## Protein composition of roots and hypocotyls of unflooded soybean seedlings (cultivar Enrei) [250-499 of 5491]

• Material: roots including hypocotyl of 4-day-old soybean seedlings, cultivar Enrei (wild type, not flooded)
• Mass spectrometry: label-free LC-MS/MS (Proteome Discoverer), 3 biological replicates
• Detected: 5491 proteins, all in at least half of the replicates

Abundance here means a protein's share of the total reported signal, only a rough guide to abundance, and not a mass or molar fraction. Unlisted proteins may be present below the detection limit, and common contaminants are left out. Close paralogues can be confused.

250. LOC100784701 (Coatomer subunit alpha) [0.074%]
251. LOC548006 (Mitochondrial phosphate transporter) [0.073%]
252. GLYMA_13G130900 (Uncharacterized protein) [0.073%]
253. LOC100779787 (AAA domain-containing protein) [0.073%]
254. LOC100789057 (NAD(P)H dehydrogenase (quinone)) [0.073%]
255. LOC100816809 (Glycosyltransferase) [0.072%]
256. GLYMA_06G137100 (caffeate O-methyltransferase) [0.072%]
257. LOC547851 (Calnexin homolog) [0.071%]
258. LOC100811437 (Aminopeptidase) [0.071%]
259. LOC100801405 (Aminotran_1_2 domain-containing protein) [0.071%]
260. LOC100808230 (CYTOSOL_AP domain-containing protein) [0.071%]
261. GLYMA_08G230100 (Bet_v_1 domain-containing protein) [0.07%]
262. GLYMA_07G198600 (40S ribosomal protein S6) [0.07%]
263. LOC100816763 (Prolyl-tRNA synthetase) [0.07%]
264. LOC100811095 (Epimerase domain-containing protein) [0.07%]
265. GLYMA_08G022500 (Nucleoside diphosphate kinase) [0.069%]
266. GAPC1 (Glyceraldehyde-3-phosphate dehydrogenase) [0.069%]
267. GLYMA_17G254200 (Thioredoxin domain-containing protein) [0.069%]
268. LOC100816536 (Uncharacterized protein) [0.069%]
269. LOC100817941 (26S proteasome non-ATPase regulatory subunit 1 homolog) [0.069%]
270. LOC100817323 (T-complex protein 1 subunit epsilon) [0.069%]
271. SS (Sucrose synthase) [0.068%]
272. LOC100781537 (RanBD1 domain-containing protein) [0.068%]
273. LOC100796009 (Formate dehydrogenase, mitochondrial) [0.068%]
274. LOC100789844 (Phytocyanin domain-containing protein) [0.068%]
275. LOC100810258 (Allantoinase) [0.068%]
276. GLYMA_04G078200 (PCI domain-containing protein) [0.068%]
277. ADF1 (Actin depolymerizing factor 1) [0.067%]
278. LOC100791799 (Delta(24)-sterol reductase) [0.067%]
279. LOC100803381 (Oxidored_FMN domain-containing protein) [0.067%]
280. GLYMA_16G045000 (Xyloglucan endotransglucosylase/hydrolase) [0.066%]
281. LOC547792 (Aspartate aminotransferase) [0.066%]
282. C6T3Y4 (TPR_REGION domain-containing protein) [0.066%]
283. LOC100499921 (Ribosomal_L28e domain-containing protein) [0.066%]
284. PAA1 (Proteasome subunit alpha type) [0.066%]
285. LOC100776647 (Subtilisin-like protease) [0.065%]
286. LOC100789509 (Glutamate dehydrogenase) [0.065%]
287. GLYMA_02G004100 (Ribosomal_L14e domain-containing protein) [0.065%]
288. LOC100818379 (Succinate dehydrogenase [ubiquinone] flavoprotein subunit, mitochondrial) [0.065%]
289. LOC100809224 (protein-disulfide reductase) [0.065%]
290. GLYMA_02G294500 (Pyruvate dehydrogenase E1 component subunit beta) [0.065%]
291. LOC100788642 (WD_REPEATS_REGION domain-containing protein) [0.064%]
292. C6T8K3 (Isopentenyl-diphosphate Delta-isomerase) [0.064%]
293. LOC100802040 (Uncharacterized protein) [0.064%]
294. LOC100305556 (60S ribosomal protein L22-2) [0.064%]
295. LOC100806082 (Seryl-tRNA synthetase) [0.064%]
296. LOC100306699 (60S ribosomal protein L23) [0.064%]
297. DRR1 (Dirigent protein) [0.064%]
298. LOC100811720 (Ribosomal_L6e_N domain-containing protein) [0.063%]
299. LOC100785863 (AAA domain-containing protein) [0.063%]
300. LOC100788486 (AAA domain-containing protein) [0.063%]
301. GLYMA_13G189500 (Cysteine proteinase inhibitor) [0.063%]
302. GF14D (14_3_3 domain-containing protein) [0.063%]
303. GLYMA_08G363800 (14_3_3 domain-containing protein) [0.063%]
304. LOC100170738 (alanine--glyoxylate transaminase) [0.063%]
305. GLYMA_18G091500 (Epimerase domain-containing protein) [0.063%]
306. C6SY64 (Proteasome subunit beta) [0.062%]
307. LOC100797670 (Uncharacterized protein) [0.062%]
308. LOC100808731 (Proteasome subunit alpha type) [0.062%]
309. LOC100806288 (Importin subunit alpha) [0.062%]
310. LOC100779203 (Uncharacterized protein) [0.062%]
311. GLYMA_10G039000 (Succinate--CoA ligase) [0.061%]
312. LOC100813370 (T-complex protein 1 subunit gamma) [0.061%]
313. LOC100806844 (Formyltetrahydrofolate synthetase) [0.061%]
314. LOC100779711 (Eukaryotic translation initiation factor 3 subunit B) [0.061%]
315. LOC100786888 (T-complex protein 1 subunit delta) [0.061%]
316. LOC100820387 (Proteasome subunit alpha type) [0.06%]
317. LOC100815181 (Uncharacterized protein) [0.06%]
318. LOC100796195 (UVR domain-containing protein) [0.06%]
319. LOC100794040 (Peptidase_S9 domain-containing protein) [0.06%]
320. GLYMA_08G224500 (AAA domain-containing protein) [0.06%]
321. LOC100783793 (Uncharacterized protein) [0.059%]
322. LOC100804624 (Xylose isomerase) [0.059%]
323. LOC100814402 (Uncharacterized protein) [0.059%]
324. LOC100818130 (CCT-alpha) [0.059%]
325. accC-2 (Biotin carboxylase) [0.059%]
326. GLYMA_09G070300 (Aldedh domain-containing protein) [0.059%]
327. LOC100781418 (Citrate synthase) [0.059%]
328. LOC100776102 (STI1 domain-containing protein) [0.058%]
329. LOC100813735 (Polyadenylate-binding protein) [0.058%]
330. GLYMA_15G262100 (Phosphoglycerate kinase) [0.058%]
331. LOC100775641 (UDP-glucose 4,6-dehydratase) [0.058%]
332. GLYMA_17G208200 (DUF642 domain-containing protein) [0.058%]
333. C6TB98 (NmrA domain-containing protein) [0.058%]
334. GRP (Glycine-rich RNA-binding protein) [0.057%]
335. LOC100790268 (ATP:AMP phosphotransferase) [0.057%]
336. LOC100811840 (ATP synthase 24 kDa subunit, mitochondrial) [0.057%]
337. LOC100799113 (Uncharacterized protein) [0.057%]
338. GLYMA_02G005500 (Malate dehydrogenase) [0.057%]
339. LOC100777770 (S-adenosylmethionine synthase) [0.057%]
340. LOC100527754 (50S ribosomal protein L23, chloroplastic) [0.057%]
341. C6SWV6 (40S ribosomal protein S27) [0.057%]
342. LOC100810476 (Diadenosine tetraphosphate synthetase) [0.056%]
343. LOC100786828 (Ribos_L4_asso_C domain-containing protein) [0.056%]
344. LOC100803033 (20 kDa chaperonin, chloroplastic) [0.056%]
345. LOC100797017 (Benzyl alcohol O-benzoyltransferase) [0.056%]
346. LOC100785490 (Superoxide dismutase) [0.056%]
347. LOC100806500 (Aldo_ket_red domain-containing protein) [0.056%]
348. GLYMA_03G168700 (S-(hydroxymethyl)glutathione dehydrogenase) [0.056%]
349. LOC100817318 (Non-specific lipid-transfer protein) [0.056%]
350. LOC100777389 (NADH dehydrogenase [ubiquinone] flavoprotein 1, mitochondrial) [0.056%]
351. LOC100810611 (Large ribosomal subunit protein uL6 alpha-beta domain-containing protein) [0.055%]
352. Pap3 (Purple acid phosphatase) [0.055%]
353. LOC100809553 (Pyruvate decarboxylase) [0.055%]
354. LOC100802224 (Clathrin heavy chain) [0.055%]
355. LOC100781643 (RmlD_sub_bind domain-containing protein) [0.054%]
356. LOC100796585 (NmrA domain-containing protein) [0.054%]
357. LOC100780392 (E1 ubiquitin-activating enzyme) [0.054%]
358. LOC100790249 (DLH domain-containing protein) [0.054%]
359. LOC100499720 (TRASH domain-containing protein) [0.054%]
360. LOC100783766 (Glutathione reductase) [0.054%]
361. LOC100818831 (Importin N-terminal domain-containing protein) [0.054%]
362. LOC100781297 (Aldo_ket_red domain-containing protein) [0.053%]
363. LOC100797948 (ATP synthase subunit beta) [0.053%]
364. LOC100806580 (Plasma membrane ATPase) [0.053%]
365. C6T8W5 (Elongation factor Tu) [0.053%]
366. LOC100787034 (PCI domain-containing protein) [0.053%]
367. LOC100781659 (indole-3-acetaldehyde oxidase) [0.053%]
368. GLYMA_07G115900 (Nucleoside diphosphate kinase) [0.053%]
369. LOC100781948 (LRRNT_2 domain-containing protein) [0.053%]
370. G6PDH2 (Glucose-6-phosphate 1-dehydrogenase) [0.052%]
371. LOC100798600 (Phosphoserine aminotransferase) [0.052%]
372. LOC100779791 (T-complex protein 1 subunit eta) [0.051%]
373. GLYMA_03G205800 (40S ribosomal protein S28) [0.051%]
374. HSP90-2 (HSP90-2) [0.051%]
375. LOC100793551 (Proteasome subunit beta) [0.051%]
376. C6SXV7 (ACB domain-containing protein) [0.051%]
377. LOC100499738 (Proteasome subunit beta) [0.05%]
378. Soy117 (Actin) [0.05%]
379. C6TGV7 (ATP citrate synthase) [0.05%]
380. LOC100790223 (Protein disulfide-isomerase) [0.05%]
381. GSTF10 (Glutathione transferase) [0.05%]
382. LOC100807401 (Tubulin alpha chain) [0.05%]
383. C6T028 (EF-hand domain-containing protein) [0.05%]
384. LOC100305544 (60S ribosomal protein L22-2) [0.049%]
385. GLYMA_08G042300 (40S ribosomal protein S15) [0.049%]
386. LOC100805786 (Transketolase) [0.049%]
387. LOC100812757 (Fn3_like domain-containing protein) [0.049%]
388. LOC100777060 (Leucyl-tRNA synthetase) [0.049%]
389. LOC100778773 (M16C_associated domain-containing protein) [0.049%]
390. LOC100499852 (40S ribosomal protein S24) [0.048%]
391. LOC100781098 (Phosphatase PP2A regulatory subunit A/Splicing factor 3B subunit 1-like HEAT repeat domain-containing protein) [0.048%]
392. GLYMA_17G261700 (Catalase) [0.048%]
393. LOC100815780 (Coatomer subunit beta') [0.048%]
394. LOC100809861 (Methionyl-tRNA synthetase) [0.048%]
395. LOC100781250 (Pyruvate dehydrogenase E1 component subunit alpha) [0.048%]
396. GLYMA_02G228100 (Asparagine synthetase [glutamine-hydrolyzing]) [0.048%]
397. LOC100810850 (Fumarate hydratase) [0.048%]
398. LOC100805754 (Gamma-interferon-inducible lysosomal thiol reductase) [0.048%]
399. GLYMA_02G255500 (60S acidic ribosomal protein P0) [0.048%]
400. LOC100803796 (Eukaryotic translation initiation factor 3 subunit A) [0.048%]
401. LOC100785914 (TPR_REGION domain-containing protein) [0.047%]
402. GSTL7 (Lambda class glutathione S-transferase) [0.047%]
403. LOC100499803 (V-type proton ATPase subunit G) [0.047%]
404. LOC100794691 (Alpha-MPP) [0.047%]
405. UGT91H4 (Glycosyltransferase) [0.047%]
406. C6T4Z2 (40S ribosomal protein S7) [0.047%]
407. GLYMA_11G237800 (C2 domain-containing protein) [0.047%]
408. LOC100806530 (Abhydrolase_3 domain-containing protein) [0.047%]
409. ALDH2C6 (Aldedh domain-containing protein) [0.047%]
410. DHAR1 (DHAR class glutathione S-transferase) [0.047%]
411. LOC100782924 (Glyceraldehyde-3-phosphate dehydrogenase) [0.047%]
412. LOC100793819 (D-3-phosphoglycerate dehydrogenase) [0.047%]
413. GLYMA_11G102100 (Alanine--tRNA ligase) [0.047%]
414. G0T440 (Purple acid phosphatase) [0.047%]
415. E9KNA4 (SGF14h) [0.047%]
416. LOC100783948 (UDP-arabinopyranose mutase) [0.046%]
417. LOC102667572 (Uncharacterized protein) [0.046%]
418. GLYMA_17G053800 (Nucleosome assembly protein) [0.046%]
419. LOC100500031 (small monomeric GTPase) [0.046%]
420. GLYMA_01G057100 (UDP-glucose 6-dehydrogenase) [0.046%]
421. GLYMA_16G008900 (Uncharacterized protein) [0.046%]
422. LOC100787600 (TOG domain-containing protein) [0.046%]
423. LOC100170734 (Peroxisomal 3-ketoacyl-CoA thiolase) [0.046%]
424. LOC100814766 (FAS1 domain-containing protein) [0.046%]
425. LOC100801797 (Uncharacterized protein) [0.046%]
426. LOC100805519 (40S ribosomal protein S3a) [0.046%]
427. LOC100780415 (Dolichyl-diphosphooligosaccharide--protein glycosyltransferase subunit 2) [0.045%]
428. GLYMA_12G232000 (ATP synthase subunit alpha) [0.045%]
429. C6TBI1 (Glyoxalase I) [0.045%]
430. LOC100776168 (AAA domain-containing protein) [0.044%]
431. LOC100777528 (Glycine cleavage system P protein) [0.044%]
432. LOC100813657 (ATP synthase subunit gamma) [0.044%]
433. GLYMA_13G318200 (Uncharacterized protein) [0.044%]
434. KTI-2 (Kunitz trypsin protease inhibitor) [0.044%]
435. LOC100527680 (40S ribosomal protein S7) [0.044%]
436. GSTF5 (Glutathione transferase) [0.044%]
437. LOC100811577 (Aspartyl-tRNA synthetase) [0.044%]
438. LOC100808736 (Methionine gamma lyase 1) [0.044%]
439. LOC100778498 (Proteasome subunit beta) [0.043%]
440. LOC100499796 (ATP synthase subunit O, mitochondrial) [0.043%]
441. LOC100788418 (Eukaryotic translation initiation factor 3 subunit E) [0.043%]
442. LOC100305473 (Ribosomal protein L15) [0.043%]
443. LOC100305671 (60S ribosomal protein L35) [0.043%]
444. LOC100790371 (Pyruvate kinase) [0.043%]
445. IFS2 (Isoflavone synthase) [0.043%]
446. LOC100820540 (Prolyl endopeptidase) [0.043%]
447. LOC100527246 (60S ribosomal protein L27) [0.043%]
448. LOC100781379 (Aspartyl aminopeptidase) [0.042%]
449. LOC100783173 (Malate dehydrogenase) [0.042%]
450. LOC100801514 (WIT1/2 N-terminal helical bundle domain-containing protein) [0.042%]
451. LOC100789296 (MI domain-containing protein) [0.042%]
452. SOMT-9 (O-methyltransferase SOMT-9) [0.042%]
453. C6SW63 (60S acidic ribosomal protein P1) [0.042%]
454. C6SZK3 (Glutathione peroxidase) [0.041%]
455. AOC3 (Allene-oxide cyclase) [0.041%]
456. GLYMA_06G093600 (Peptidase A1 domain-containing protein) [0.041%]
457. LOC100806646 (Alpha-1,4 glucan phosphorylase) [0.041%]
458. CB5-A2 (Cytochrome b5 heme-binding domain-containing protein) [0.041%]
459. LOC100776446 (Aminotran_1_2 domain-containing protein) [0.041%]
460. GLYMA_09G244900 (3-deoxy-8-phosphooctulonate synthase) [0.041%]
461. LOC100813501 (Obg-like ATPase 1) [0.041%]
462. C6TL04 (Ribosomal_L18_c domain-containing protein) [0.041%]
463. C6TBS0 (Dolichyl-diphosphooligosaccharide--protein glycosyltransferase 48 kDa subunit) [0.041%]
464. C6TLM5 (Uncharacterized protein) [0.041%]
465. LOC100785017 (HATPase_c domain-containing protein) [0.041%]
466. LOC100800328 (Ubiquitinyl hydrolase 1) [0.041%]
467. LOC100799149 (Dihydrolipoyllysine-residue succinyltransferase) [0.041%]
468. LOC100527505 (Protein groES) [0.041%]
469. LOC100782820 (Malate synthase) [0.041%]
470. LOC100807439 (Uncharacterized protein) [0.041%]
471. GLYMA_08G031800 (Alpha-MPP) [0.04%]
472. GmPDIM (Protein disulfide-isomerase) [0.04%]
473. LOC100499761 (Uncharacterized protein) [0.04%]
474. ACX1 (Acyl-coenzyme A oxidase) [0.04%]
475. LOC100796742 (Cytochrome c domain-containing protein) [0.04%]
476. LOC100818263 (KOW domain-containing protein) [0.04%]
477. GLYMA_19G242200 (Proteasome subunit beta) [0.04%]
478. LOC100794481 (Ribonuclease) [0.039%]
479. LOC100782933 (Uncharacterized protein) [0.039%]
480. GLYMA_11G035200 (Acyl-coenzyme A oxidase) [0.039%]
481. GLYMA_18G029800 (MPN domain-containing protein) [0.039%]
482. LOC100305489 (60S ribosomal protein L13) [0.039%]
483. LOC100817922 (Glutamine synthetase) [0.039%]
484. GLYMA_01G177700 (Xaa-Pro aminopeptidase) [0.039%]
485. LOC100784561 (Peptidase A1 domain-containing protein) [0.039%]
486. LOC100789856 (TOG domain-containing protein) [0.039%]
487. EF1BGAMMA4 (EF1Bgamma class glutathione S-transferase) [0.039%]
488. LOC100817168 (Gal_mutarotas_2 domain-containing protein) [0.038%]
489. GLYMA_03G207500 (60S ribosomal protein L21) [0.038%]
490. C6TI89 (NAC-A/B domain-containing protein) [0.038%]
491. LOC100820458 (33 kDa subunit of oxygen evolving system of photosystem II) [0.038%]
492. LOC100815330 (Cysteine synthase) [0.038%]
493. LOC100786103 (Isocitrate dehydrogenase) [0.038%]
494. GSTL5 (In2-1 protein) [0.038%]
495. LOC100800509 (Aminomethyltransferase) [0.038%]
496. LOC100796669 (S-formylglutathione hydrolase) [0.038%]
497. LOC100813940 (Protein transport protein SEC23) [0.038%]
498. GLYMA_15G011000 (DUF642 domain-containing protein) [0.038%]
499. LOC100811385 (Polyadenylate-binding protein) [0.038%]